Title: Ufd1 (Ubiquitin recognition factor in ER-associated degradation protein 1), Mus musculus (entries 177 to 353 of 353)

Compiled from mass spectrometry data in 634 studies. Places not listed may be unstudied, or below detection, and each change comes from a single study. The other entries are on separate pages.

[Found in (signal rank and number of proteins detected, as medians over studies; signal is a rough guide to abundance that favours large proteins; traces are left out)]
spinal cord macrophages [#2600 of 8400 (1 study)]
back skin dermis [#1200 of 1900 (1 study)]
calvaria [#1900 of 4600 (1 study)]
bone marrow neutrophils [#1800 of 4100 (2 studies, 1400 to 2300)]
Paneth cells [#2000 of 4600 (1 study)]
lineage-negative bone marrow cells [#1800 of 4000 (1 study)]
hematopoietic progenitor cells [#2400 of 6600 (1 study)]
Ba/F3 cells [#2100 of 5300 (2 studies, 1800 to 2400)]
kidney glomerulus [#2700 of 8800 (1 study)]
activated T cells [#1400 of 2300 (1 study)]
leukemia stem cells [#2300 of 6100 (2 studies, 2100 to 2500)]
primary neurons [#2800 of 9200 (1 study)]
pericytes [#2100 of 5000 (1 study)]
cardiac endothelial cells [#1400 of 2100 (1 study)]
sperm [#1900 of 4200 (3 studies, 1800 to 2700)]
sublingual gland [#1900 of 3900 (1 study)]
glomerulus [#2300 of 6100 (5 studies, 1500 to 3500)]
marginal zone B cells [#2100 of 4900 (1 study)]
mixed forebrain culture [#1700 of 3300 (1 study)]
splenic marginal zone B cells [#2100 of 4900 (1 study)]
kidney [#2300 of 5900 (17 studies, middle half 1800 to 3000)]
preosteoclasts [#2300 of 5600 (1 study)]
cortex [#2200 of 5400 (2 studies)]
circle of Willis [#1900 of 4000 (1 study)]
AML cells [#2300 of 5600 (1 study)]
cardiomyocytes [#2300 of 5800 (2 studies, 2000 to 2600)]
MutuDC cells [#2500 of 6400 (1 study)]
brown adipose tissue [#2200 of 5300 (6 studies, 1700 to 2700)]
submandibular gland [#1900 of 3900 (1 study)]
lung tumor-derived cells [#1400 of 2000 (1 study)]
prefrontal cortex [#2300 of 5600 (4 studies, 1900 to 2700)]
kidney medullary cells [#2000 of 4200 (1 study)]
induced regulatory T cells [#1900 of 3800 (1 study)]
1-cell embryo [#1600 of 2500 (1 study)]
cancer-associated fibroblasts [#2300 of 5500 (1 study)]
MIN6 cells [#2900 of 8300 (1 study)]
small intestine epithelium [#2100 of 4200 (2 studies, 1800 to 2300)]
lymph node T cells [#2700 of 7000 (1 study)]
blood basophils [#1900 of 3700 (1 study)]
MPC3 cells [#1600 of 2500 (1 study)]
bone marrow monocytes [#2000 of 4100 (1 study)]
dentate gyrus [#2000 of 3800 (2 studies, 1900 to 2000)]
tendon [#1900 of 3600 (1 study)]
diaphragm [#2500 of 6100 (1 study)]
CGR8 cells [#2500 of 6000 (1 study)]
pulmonary artery smooth muscle cells [#1500 of 2200 (1 study)]
cortical neurons (Mus musculus with West Nile virus) [#2300 of 4800 (1 study)]
lung adenocarcinoma cells [#2500 of 5500 (1 study)]
brain endothelial cells [#2300 of 4900 (4 studies, 970 to 2900)]
oocytes and preimplantation embryos [#1700 of 2600 (1 study)]
lung neutrophils [#2100 of 4000 (2 studies, 1800 to 2400)]
liver endothelial cells [#2100 of 4100 (1 study)]
peritoneal macrophages [#2800 of 6800 (1 study)]
muscle satellite cells [#1700 of 2700 (1 study)]
striatum [#2500 of 5700 (7 studies, 230 to 3500)]
peritoneal mast cells [#2300 of 4700 (1 study)]
B cells [#2600 of 6000 (3 studies, 1700 to 3800)]
MH22a cells [#2700 of 6300 (1 study)]
osteoclasts [#2000 of 3400 (1 study)]
neural stem cells [#2200 of 4000 (3 studies, 780 to 2500)]
bone marrow pro/pre-B cells [#2200 of 4200 (1 study)]
KPK cells [#2100 of 3700 (1 study)]
pancreatic ductal adenocarcinoma xenograft (Homo sapiens with Mus musculus) [#1800 of 2800 (1 study)]
iKras PDAC cells [#2500 of 5100 (1 study)]
spleen T cells [#2000 of 3300 (1 study)]
blood progenitor cells [#3200 of 8300 (1 study)]
fetal liver HSPCs [#2200 of 3800 (1 study)]
corpus callosum [#2600 of 5100 (2 studies, 2300 to 2900)]
somites [#3100 of 7500 (1 study)]
NSC-34 cells [#2900 of 6300 (1 study)]
anterior presomitic mesoderm [#3100 of 7500 (1 study)]
peritoneal exudate cells [#2500 of 4700 (1 study)]
cortical astrocytes [#2900 of 6500 (1 study)]
Hoxb8 progenitor cells [#2500 of 4800 (1 study)]
Hoxb8-derived neutrophils [#2300 of 3900 (1 study)]
ileum [#2900 of 6100 (1 study)]
preMegE bone marrow progenitors [#2400 of 4200 (1 study)]
pre-B cells [#2100 of 3100 (1 study)]
synovial fluid cells [#2100 of 3100 (1 study)]
KP-1 cells [#2300 of 3600 (1 study)]
T-cell blasts [#2500 of 4100 (1 study)]
proximal colon [#2900 of 5900 (1 study)]
posterior presomitic mesoderm [#3300 of 7400 (1 study)]
alveolar macrophages [#2500 of 4000 (1 study)]
intestinal organoids [#2800 of 5300 (2 studies, 2700 to 2900)]
bone marrow inflammatory monocytes [#3200 of 6700 (1 study)]
Th2 cells [#3300 of 7200 (2 studies, 2800 to 3900)]
large intestine [#3300 of 7300 (1 study)]
cortical GFP-negative cells [#2500 of 3900 (2 studies, 2100 to 2800)]
colon epithelial cells [#3000 of 5800 (4 studies, 1600 to 4300)]
distal colon [#3100 of 6000 (1 study)]
bone marrow-derived dendritic cells [#2200 of 3200 (1 study)]
forepaw [#2300 of 3500 (1 study)]
splenic red pulp macrophages [#3200 of 6400 (1 study)]
preCFU-E bone marrow progenitors [#2700 of 4400 (1 study)]
dentate gyrus granule cell layer [#2500 of 3700 (1 study)]
hippocampal CA pyramidal cell layer [#2600 of 3800 (1 study)]
glomerular endothelial cells [#2700 of 4000 (1 study)]
naive CD8+ T cells [#3000 of 4700 (2 studies, 2600 to 3300)]
kidney tubules [#3500 of 6600 (1 study)]
cecum [#2800 of 4200 (1 study)]
N9 microglia [#3500 of 6300 (1 study)]
hepatocytes [#2700 of 3900 (5 studies, 950 to 2800)]
colon (Mus musculus with Citrobacter rodentium) [#3000 of 4700 (1 study)]
colon epithelium (Mus musculus with Citrobacter rodentium) [#3500 of 6300 (1 study)]
E0771 cells [#3600 of 6000 (1 study)]
spinal cord stem cell cultures [#3400 of 4900 (1 study)]

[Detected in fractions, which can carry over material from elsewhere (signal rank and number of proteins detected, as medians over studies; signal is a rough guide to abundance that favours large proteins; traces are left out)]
gonadal white adipocytes, culture medium [#640 of 6900 (1 study)]
blood plasma, extracellular vesicles [#320 of 1500 (1 study)]
MC38 cells, culture medium [#350 of 1800 (1 study)]
mesothelial cells, cytosol [#580 of 4200 (1 study)]
C2C12 cells, cytoplasm [#800 of 6900 (1 study)]
mesothelial cells, membranes [#770 of 6000 (1 study)]
Engelbreth-Holm-Swarm sarcoma, extracellular matrix [#410 of 1600 (1 study)]
gastrocnemius muscle, soluble fraction [#670 of 4300 (1 study)]
bone marrow, membranes [#950 of 8500 (1 study)]
liver, post-nuclear supernatant [#640 of 3800 (1 study)]
small intestinal epithelial cells, cytosol [#800 of 4900 (1 study)]
bone marrow, cytoplasm [#980 of 7300 (1 study)]
RAW264.7 cells, phagosomes [#660 of 2800 (1 study)]
cortical neurons, membranes [#620 of 2100 (1 study)]
heart left ventricle, soluble fraction [#910 of 3800 (1 study)]
C2C12 cells, nucleus [#1400 of 5800 (1 study)]
bone marrow neutrophils, neutrophil extracellular traps (Mus musculus with SFTS virus) [#1200 of 4200 (1 study)]
embryonic stem cells, chromatin [#1700 of 7900 (1 study)]
bone marrow neutrophils, neutrophil extracellular traps [#1300 of 4600 (1 study)]
cortical neuron neurites, neurites [#1300 of 4500 (1 study)]
liver, cytoplasm [#1600 of 6600 (1 study)]
cortical neuron soma, soma [#1500 of 5800 (1 study)]
hippocampus, cytosol [#1900 of 7800 (1 study)]
cerebral cortex, cytosol [#2000 of 8200 (1 study)]
small intestinal epithelial cells, membranes [#1800 of 6400 (1 study)]
embryonic stem cells, nucleus [#1900 of 6700 (1 study)]

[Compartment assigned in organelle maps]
cytoplasm [liver]

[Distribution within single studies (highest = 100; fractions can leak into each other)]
cultured microglia 100, microglia 43, BV-2 cells 42
skeletal muscle 100, heart 56, liver 50, gonadal adipose tissue 49, down to stomach 22

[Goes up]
secreted proteins in concentrated culture supernatant of mouse 9091 pancreatic cancer cells | trametinib plus nintedanib (3 days) vs untreated | 2x (n=3)
secreted proteins in concentrated culture supernatant of mouse 9091 pancreatic cancer cells | trametinib plus nintedanib (7 days) vs untreated | 1.5x (n=3)
primary B cells from mouse lymph nodes | activated vs naive | 2.8x (n=3)
cytoplasmic fraction of livers from 3-month-old C57BL/6 mice | hepatocyte-specific Atg7 knockout vs control | 1.8x
lung tissue of mice | bleomycin vs saline, in Vcan heterozygous mice | 1.8x (n=3)
lung of mice | Bothrops jararaca venom (3 h) vs saline | 1.9x (n=6)
oocyte-like cells (mini-oocytes) induced in culture from mouse embryonic stem cells vs fully grown oocytes collected from ovaries of mice | 4F mini-oocytes (day 21) vs in vivo fully grown oocytes | 2x (n=3)
oocyte-like cells (mini-oocytes) induced in culture from mouse embryonic stem cells vs fully grown oocytes collected from ovaries of mice | 8F mini-oocytes (day 21) vs in vivo fully grown oocytes | 2.1x (n=3)
phagosomes isolated from RAW264.7 mouse macrophages | IFN-γ activation vs resting | 1.7x (n=3)
RAW264.7-Dox-Cas9 mouse macrophage cells with Cas9 induced by doxycycline | Psmb7 knockout vs ROSA control knockout, both stimulated with LPS | 1.6x (n=3)

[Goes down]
EpCAM+ colonic epithelial cells sorted from distal colon of C57BL/6 mice | wild-type C. rodentium-attached cells (6 dpi) vs uninfected | 1.7x (n=3)
EpCAM+ colonic epithelial cells sorted from distal colon of C57BL/6 mice | CRM12 C. rodentium-attached cells (6 dpi) vs uninfected | 1.8x (n=3)
EpCAM+ colonic epithelial cells sorted from distal colon of C57BL/6 mice | C. rodentium-attached vs non-attached cells, CRM12 infection at 6 dpi | 1.3x (n=3)
mouse embryonic fibroblasts and early iPSC colonies during reprogramming with Yamanaka factors | CYLD-deficient vs wild-type, day 3 of reprogramming | 1.7x (n=3)
mouse embryonic fibroblasts and early iPSC colonies during reprogramming with Yamanaka factors | CYLD-deficient vs wild-type, day 4 of reprogramming | 2.1x (n=3)
intestinal epithelial cells isolated from the colon of mice | wild-type Citrobacter rodentium infection vs uninfected | 1.4x (n=2)
whole lenses of postnatal day 30 C57BL/6J mice vs whole lenses of postnatal day 1 C57BL/6J mice | postnatal day 30 vs postnatal day 1, wild type | 1.3x (n=3)
laser-microdissected type I fibers of soleus and tibialis anterior muscle from mice | homozygous R349P desmin knock-in vs wild type, type I fibers | 2.1x (n=3)

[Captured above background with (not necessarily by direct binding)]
immunoprecipitates from the cytoplasmic fraction of mouse B16 melanoma cells | anti-EZH2 pull-down vs IgG control | quantified only in EZH2 IP (n=3)
immunoprecipitates from E11.5 mouse embryos | IFT140 pull-down vs GFP control pull-down, in wild-type embryos | 15x (n=6)
immunoprecipitates from E11.5 mouse embryos | IFT140 pull-down vs GFP control pull-down, in Wdr35 knockout embryos | 6.7x (n=6)
anti-human alpha-1 antitrypsin immunoprecipitates from livers of male C57BL/6J mice | anti-Z-AAT immunoprecipitation in PiZ mice vs in wild-type mice | quantified only in AAT IP PiZ (n=4)

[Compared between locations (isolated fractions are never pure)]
extracellular vesicles from mouse 4T1 breast cancer cells | MoVes vs small EVs | 1.7x higher (n=3)
Mus musculus | brain capillary fraction vs whole brain lysate | 1.6x lower (n=4)
Mus musculus | dorsal spinal cord vs dorsal root ganglia | 1.6x lower (n=6)
Mus musculus nuclear extract | kidney vs liver, ZT4 | 1.5x lower (n=3)
Mus musculus nuclear extract | kidney vs liver, ZT7 | 1.5x lower (n=3)
Mus musculus nuclear extract | kidney vs liver, ZT10 | 2.1x lower (n=3)
Mus musculus | liver vs brain | 1.3x higher (n=2)
Mus musculus | liver vs brain | 1.6x higher (n=2)
Mus musculus nuclear extract | lung vs liver, ZT7 | 1.5x lower (n=3)
Mus musculus nuclear extract | lung vs liver, ZT10 | 1.7x lower (n=3)
Mus musculus | outer nuclear layer vs photoreceptor segments, in control mice | 2.4x higher (n=6)

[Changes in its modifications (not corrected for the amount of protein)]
K264 ubiquitylation (GlyGly on lysine) (P70362): tibialis anterior muscle of adult C57BL/6 mice electroporated with plasmid | MuRF1 overexpression vs empty vector control | 16x higher (n=4)
S129 phosphorylation (P70362): hippocampus of adult male C57BL/6N mice | pilocarpine-induced status epilepticus vs mock treatment, both 24 h after, diazepam given to both | 1.3x higher (n=4)
S247 phosphorylation (P70362): mouse Ba/F3 cells expressing FLT3-ITD with the insertion in the juxtamembrane domain | quizartinib (24 h) vs untreated | 2.2x lower (n=4)
S247 phosphorylation (P70362): mouse NIH3T3 cell clones stably expressing human Erk1 | day 3 vs day 1 after plating, wild-type Erk1 | 4.4x lower (n=3)
S247 phosphorylation (P70362): mouse NIH3T3 cell clones stably expressing human Erk1 | day 3 vs day 1 after plating, Erk1 R84H | 2.4x lower (n=3)
S299 phosphorylation (P70362): mouse Ba/F3 cells expressing FLT3-ITD with the insertion in the juxtamembrane domain | quizartinib (24 h) vs untreated | 2.5x higher (n=4)
S299 phosphorylation (P70362): mouse NIH3T3 cell clones stably expressing human Erk1 | day 3 vs day 1 after plating, Erk1 R84H | 5.6x lower (n=3)
S299 phosphorylation (P70362): mouse NIH3T3 cell clones stably expressing human Erk1 | BVD-523 vs no inhibitor, Erk1 R84S, day 3 | 5.6x lower (n=3)